== Triticum aestivum Pyruvate kinase (LOC123061107) ==

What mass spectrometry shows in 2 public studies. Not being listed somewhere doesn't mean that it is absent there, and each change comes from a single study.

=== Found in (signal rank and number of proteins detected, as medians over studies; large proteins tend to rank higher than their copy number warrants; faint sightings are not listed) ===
* leaf	#850 of 4100 (1 study)
* root	#1400 of 6100 (1 study)

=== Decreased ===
* leaves of hydroponically grown wheat seedlings (cultivar Leningradskaya 6) | drought (20% PEG-6000, 8 days) vs control | 1.5× (n=3)